Title: SLX4IP – Protein SLX4IP, Homo sapiens

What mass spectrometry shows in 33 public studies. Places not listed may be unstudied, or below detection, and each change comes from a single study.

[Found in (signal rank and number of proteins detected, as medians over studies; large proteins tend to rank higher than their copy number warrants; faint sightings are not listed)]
• HepaRG cells | rank 1100 of 2400 (1 study)
• testis | rank 1300 of 2000 (1 study)
• blastocyst | rank 2700 of 5800 (1 study)
• germinal vesicle oocytes | rank 3600 of 6000 (1 study)
• HEK293T cells | rank 4800 of 7300 (2 studies, 4800 to 4900)
• D283 Med cells | rank 6700 of 9600 (1 study)
• Huh7 cells | rank 7200 of 11000 (1 study)

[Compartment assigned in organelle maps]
• nucleus | NCI-H1975 cells, NCI-H2009 cells

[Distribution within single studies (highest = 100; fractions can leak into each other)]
• HuH-1 cells 100, HepG2 cells 14, HuH-6 cells 12, Huh7 cells 11, down to SNU-387 cells 1
• HuH-1 cells 100, HepG2 cells 14, Huh-6 cells 12, Huh7 cells 11, down to SNU-387 cells 1
• fractions of neural stem cells: nucleus 100, whole 37, cytosol 29

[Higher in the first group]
• primary B cells isolated from human peripheral blood and cultured; EBV infection (4 days) vs uninfected: 1.8× (n=3)
• primary B cells isolated from human peripheral blood and cultured; EBV infection (7 days) vs uninfected: 1.9× (n=3)
• primary B cells isolated from human peripheral blood and cultured; EBV infection (28 days) vs uninfected: 2.1× (n=3)
• early-stage non-small cell lung cancer tumours; large cell neuroendocrine carcinoma vs adenocarcinoma: 1.6× (n=10)
• human PaTu-8988T pancreatic cancer cells; 500 nM brequinar (24 h) vs DMSO: 1.3× (n=3)

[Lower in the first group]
• human HEK293T cells; MG132 vs DMSO in complete medium: 1.6× (n=4)
• human HEK293T cells; MG132 vs DMSO in cysteine-free medium: 1.7× (n=4)
• human IMR90 lung fibroblasts; replicative senescence vs proliferative, both treated with 8 uM Bortezomib for 4 h: 1.6× (n=4)
• human KOLF2.1J iPSCs differentiated into neurons in culture; day 7 of neuronal differentiation vs undifferentiated iPSCs: 3.2× (n=5)
• human KOLF2.1J iPSCs differentiated into neurons in culture; day 10 of neuronal differentiation vs undifferentiated iPSCs: 2.2× (n=5)
• human KOLF2.1J iPSCs differentiated into neurons in culture; day 14 of neuronal differentiation vs undifferentiated iPSCs: 3.5× (n=5)
• human PANC-1 pancreatic cancer cells; RMC-7977 (168 h) vs DMSO: 1.9× (n=3)

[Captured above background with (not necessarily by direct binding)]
• anti-GFP pull-downs from human ERCC1-deficient cells expressing GFP constructs; GFP-ERCC1 pull-down vs GFP alone, untreated: quantified only in ERCC1 WT (n=4)
• anti-GFP pull-downs from human ERCC1-deficient cells expressing GFP constructs; GFP-ERCC1 pull-down vs GFP alone, after UV: quantified only in ERCC1 WT UV (n=4)
• anti-GFP pull-downs from human ERCC1-deficient cells expressing GFP constructs; GFP-ERCC1 R156W pull-down vs GFP alone, untreated: quantified only in R156W (n=4)
• anti-GFP pull-downs from human ERCC1-deficient cells expressing GFP constructs; GFP-ERCC1 R156W pull-down vs GFP alone, after UV: quantified only in R156W UV (n=4)
• anti-HA pull-downs from human cultured cells arrested in mitosis with nocodazole and treated with BI-2536; PLK1-3HA pull-down vs control pull-down: 19× (n=6)
• anti-IGF2BP3 or control IgG immunoprecipitates from human HCT116 cells; anti-IGF2BP3 pull-down vs control IgG, DMSO vehicle: quantified only in IGF2BP3 DMSO (n=3)
• anti-IGF2BP3 or control IgG immunoprecipitates from human HCT116 cells; anti-IGF2BP3 pull-down vs control IgG, tunicamycin: quantified only in IGF2BP3 tunicamycin (n=3)
• anti-IGF2BP3 or control IgG immunoprecipitates from human HCT116 cells; anti-IGF2BP3 pull-down with RNase wash vs control IgG, DMSO vehicle: quantified only in IGF2BP3 DMSO RNase (n=3)
• streptavidin pull-downs from human HEK-293 cells expressing AP-ubiquitin and BirA constructs; BirA-RAD18 vs BirA control, both UV-exposed with biotin: 2.4× (n=3)
• anti-GFP pull-downs from human HEK293T cells transiently expressing GFP-fusion proteins; GFP-TRIB3 pull-down vs GFP alone: 7× (n=3)
• anti-GFP pull-downs from human HEK293T cells transiently expressing GFP-fusion proteins; GFP-TRIB3 C-terminal deletion pull-down vs GFP alone: 13× (n=3)
• Ni-NTA pull-downs of RNF4-TULIP2 constructs from human U2OS cells; RNF4-TULIP2 pull-down vs RNF4-TULIP2-ΔGG pull-down: quantified only in RNF4-TULIP2 (n=2)
• streptavidin pull-downs from human U2OS cell lines stably expressing TurboID constructs; TurboID-PML wild type vs TurboID alone: quantified only in PML WT (n=3)
• streptavidin pull-downs from human U2OS cell lines stably expressing TurboID constructs; TurboID-PML wild type vs TurboID alone, both with arsenic trioxide: quantified only in PML WT ATO (n=3)
• anti-telomere-factor ChIP pull-downs of crosslinked chromatin from human U2OS cells; TRF2 ChIP vs IgG ChIP: quantified only in TRF2 ChIP (n=4)
• anti-TRF2 ChIP from crosslinked human U2OS cells vs anti-IgG ChIP from crosslinked human U2OS cells; TRF2 ChIP vs IgG ChIP: quantified only in TRF2 ChIP (n=4)

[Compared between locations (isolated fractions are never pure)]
• human neural stem cells; nucleus vs cytosol: 2.9× higher (n=4)

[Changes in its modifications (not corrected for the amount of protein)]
• S130 phosphorylation (Q5VYV7): human RPE-1 retinal pigment epithelial cells; DYRK1A(WT)-SFB overexpression vs parental: 3.1× lower (n=4)
• S130 phosphorylation (Q5VYV7): human RPE-1 retinal pigment epithelial cells; kinase-dead DYRK1A(K188R)-SFB vs wild-type DYRK1A-SFB overexpression: 2.1× higher (n=4)
• S130 phosphorylation (Q5VYV7): human U2OS osteosarcoma cells; ionizing irradiation vs untreated, RNA-Bee lysis: 2.1× higher (n=3)
• S213 phosphorylation (Q5VYV7): human RPE-1 retinal pigment epithelial cells; DYRK1A(WT)-SFB overexpression vs parental: 2.1× lower (n=4)
• S213 phosphorylation (Q5VYV7): human RPE-1 retinal pigment epithelial cells; kinase-dead DYRK1A(K188R)-SFB vs wild-type DYRK1A-SFB overexpression: 1.8× higher (n=4)
• S286 phosphorylation (Q5VYV7): human BL-2 Burkitt lymphoma cells; 30 min anti-IgM stimulation vs unstimulated, both with DMSO solvent: 1.5× lower (n=2)
• S396 phosphorylation (Q5VYV7): human OVCAR5 ovarian cancer cells; cisplatin for 24 h vs untreated, V5-CT45 cells: 1.7× lower (n=4)
• S396 phosphorylation (Q5VYV7): human RPE1 epithelial cells; DYRK1B-SFB overexpression (doxycycline, 36 h) vs DYRK1B control line: 1.4× lower (n=2)
• S396 phosphorylation (Q5VYV7): human RPE-1 retinal pigment epithelial cells; DYRK1A(WT)-SFB overexpression vs parental: 3× lower (n=4)
• S396 phosphorylation (Q5VYV7): human RPE-1 retinal pigment epithelial cells; kinase-dead DYRK1A(K188R)-SFB vs wild-type DYRK1A-SFB overexpression: 2.6× higher (n=4)
• S396 phosphorylation (Q5VYV7): human SW-480 colorectal adenocarcinoma cells; LB-100 (4 µM, 12 h) vs untreated: 1.8× lower (n=4)
• T189 phosphorylation (Q5VYV7): human BT-474 cells; 10% serum (10 min) vs untreated: 13× higher (n=4)
• T189 phosphorylation (Q5VYV7): human cardiac myocytes (HCM) in culture; 10% serum (10 min) vs untreated: 6.8× higher (n=4)
• T189 phosphorylation (Q5VYV7): human DLD-1 cells; 10% serum (10 min) vs untreated: 11× higher (n=4)